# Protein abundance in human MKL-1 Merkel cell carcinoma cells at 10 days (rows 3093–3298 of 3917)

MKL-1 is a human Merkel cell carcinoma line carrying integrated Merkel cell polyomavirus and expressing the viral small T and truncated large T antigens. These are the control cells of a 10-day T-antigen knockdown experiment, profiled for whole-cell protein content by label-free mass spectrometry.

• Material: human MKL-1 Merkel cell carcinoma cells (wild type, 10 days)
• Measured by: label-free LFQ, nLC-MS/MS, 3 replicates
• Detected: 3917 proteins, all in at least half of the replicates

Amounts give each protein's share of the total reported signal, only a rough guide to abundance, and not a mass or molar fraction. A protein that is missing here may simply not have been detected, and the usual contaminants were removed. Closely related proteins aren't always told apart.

ENOSF1: 15 ppm; ATP2B1: 15 ppm; KIAA2013: 15 ppm; HDAC3: 15 ppm; TOR2A: 15 ppm; TRIM24: 15 ppm; RAB34: 15 ppm; AP2S1: 15 ppm; UTP15: 15 ppm; ETNK1: 15 ppm; USP8: 15 ppm; AGPAT1: 15 ppm; NUDT9: 15 ppm; MRRF: 15 ppm, seen in 2 of 3.
TRAPPC8: 15 ppm; DDX52: 15 ppm; GPATCH11: 15 ppm; ATOX1: 15 ppm; CLASP2: 15 ppm; MFN2: 14 ppm; TAPT1: 14 ppm; SUPV3L1: 14 ppm; NSMCE3: 14 ppm; PMS2: 14 ppm; TIMMDC1: 14 ppm; HIRIP3: 14 ppm; LSAMP: 14 ppm; FOXK1: 14 ppm, seen in 2 of 3.
CERT1: 14 ppm; MECR: 14 ppm; GAK: 14 ppm; SENP3: 14 ppm; CHD3: 14 ppm, seen in 2 of 3; EML1: 14 ppm; WASHC4: 14 ppm; PNPLA8: 14 ppm; RAB8B: 14 ppm; CTBP2: 14 ppm; BARGIN/SH3BP1: 14 ppm; PIP4K2A: 14 ppm; GDPD1: 14 ppm; MTFR1: 14 ppm, seen in 2 of 3.
NDUFA12: 14 ppm; PIGK: 14 ppm; USP34: 14 ppm; ARFIP2: 14 ppm; SAR1B: 14 ppm; NAA16: 14 ppm; SREK1: 14 ppm, seen in 2 of 3; METTL14: 14 ppm; HINT3: 14 ppm; ZNF24: 14 ppm; VPS39: 14 ppm; MAPK8/MAPK10: 14 ppm; MCFD2: 14 ppm; STXBP2: 14 ppm.
TMEM70: 14 ppm, seen in 2 of 3; TEX264: 14 ppm; CTDP1: 14 ppm; MED17: 14 ppm; GMEB1: 14 ppm; ACTR1B: 14 ppm; RPAP1: 14 ppm; PLA2G15: 14 ppm; RMDN3: 14 ppm; TBC1D13: 14 ppm, seen in 2 of 3; DDX54: 14 ppm; TOE1: 14 ppm; SNF8: 14 ppm; MRPL38: 14 ppm.
MRPS17: 14 ppm; EXOC1: 14 ppm; FHL2: 14 ppm; CCP110: 14 ppm; HDHD3: 14 ppm; ALKBH5: 14 ppm; ACE: 14 ppm; IVD: 13 ppm; TOM1L2: 13 ppm, seen in 2 of 3; ADO: 13 ppm; SLC25A25: 13 ppm; MVD: 13 ppm, seen in 2 of 3; VKORC1: 13 ppm, seen in 2 of 3; MTFP1: 13 ppm, seen in 2 of 3.
HERC2: 13 ppm, seen in 2 of 3; NDUFA10: 13 ppm; WASHC2A/WASHC2C: 13 ppm; TAF4: 13 ppm; NME4: 13 ppm; MTHFS: 13 ppm; TIGAR: 13 ppm; INTS14: 13 ppm; CHD1L: 13 ppm; SHC1: 13 ppm; TLE3: 13 ppm; CHRAC1: 13 ppm; GTF2B: 13 ppm, seen in 2 of 3; HMCES: 13 ppm.
ABCF3: 13 ppm; CENPV: 13 ppm; ADI1: 13 ppm; XPC: 13 ppm; BAG1: 13 ppm, seen in 2 of 3; LSM1: 13 ppm; GADD45GIP1: 13 ppm; SSU72: 13 ppm, seen in 2 of 3; MAZ: 13 ppm; MOB4: 13 ppm; IDH3G: 13 ppm; NEGR1: 13 ppm, seen in 2 of 3; ANAPC4: 13 ppm; TRIM36: 13 ppm.
ANKS1A: 13 ppm; SLC16A7: 13 ppm; THAP11: 13 ppm; PIGG: 13 ppm; SNX12: 13 ppm; ARMT1: 13 ppm; NFIX: 13 ppm; ANXA4: 13 ppm; UBE2G1: 13 ppm; TFB1M: 13 ppm; TIMM29: 13 ppm; TIMM10B: 13 ppm; POLR3E: 13 ppm; AP3B2: 13 ppm, seen in 2 of 3.
PMF1: 13 ppm; USP4: 13 ppm; DCTN6: 13 ppm; PLPBP: 13 ppm, seen in 2 of 3; COX15: 13 ppm, seen in 2 of 3; FAM120B: 13 ppm; KCTD15: 13 ppm; DCTD: 13 ppm; RRP1: 13 ppm; DAG1: 13 ppm; GRPEL2: 13 ppm; SYN1: 13 ppm, seen in 2 of 3; MAN2B2: 13 ppm; NUFIP2: 12 ppm, seen in 2 of 3.
SELENOM: 12 ppm, seen in 2 of 3; UBXN6: 12 ppm; COG8: 12 ppm; PRUNE1: 12 ppm; THNSL1: 12 ppm; SLC39A11: 12 ppm; MRPL9: 12 ppm; FOXRED1: 12 ppm; MT-CO1: 12 ppm; BCL2L1: 12 ppm, seen in 2 of 3; TPM1: 12 ppm, seen in 2 of 3; ZFAND1: 12 ppm, seen in 2 of 3; CDC34: 12 ppm; MPHOSPH6: 12 ppm.
ANXA2/ANXA2P2: 12 ppm; NDUFB7: 12 ppm; DNAJC5: 12 ppm; CRBN: 12 ppm; SETMAR: 12 ppm; ARAF: 12 ppm; POLR1G: 12 ppm; CHD7: 12 ppm; PCM1: 12 ppm; RAB3IP: 12 ppm, seen in 2 of 3; POLR1B: 12 ppm; OSBPL11: 12 ppm; TTI1: 12 ppm; TRMT5: 12 ppm, seen in 2 of 3.
ARL8B: 12 ppm; EIPR1: 12 ppm; CWF19L1: 12 ppm; CHMP2A: 12 ppm; RBP7: 12 ppm; WDR7: 12 ppm; MBD1: 12 ppm; COMMD10: 12 ppm; MRPS30: 12 ppm; YRDC: 12 ppm, seen in 2 of 3; MRPL14: 12 ppm; CALB2: 12 ppm; PAXX: 12 ppm; KATNAL1: 12 ppm.
ARFGAP1: 12 ppm; GLA: 12 ppm; TDP1: 12 ppm; PRR36: 12 ppm; RPUSD2: 12 ppm; IGBP1: 12 ppm; MED12: 12 ppm; ERLEC1: 12 ppm; SIGIRR: 12 ppm; ZFPL1: 12 ppm; ACADSB: 12 ppm; FUT8: 12 ppm; DHCR24: 12 ppm; NT5C2: 12 ppm.
RFX3: 12 ppm; CCDC43: 12 ppm, seen in 2 of 3; SCAF8: 12 ppm; ACTR5: 12 ppm; NFS1: 11 ppm; DCAF8: 11 ppm; ANAPC5: 11 ppm; ZNF787: 11 ppm; NOL7: 11 ppm, seen in 2 of 3; EMC6: 11 ppm.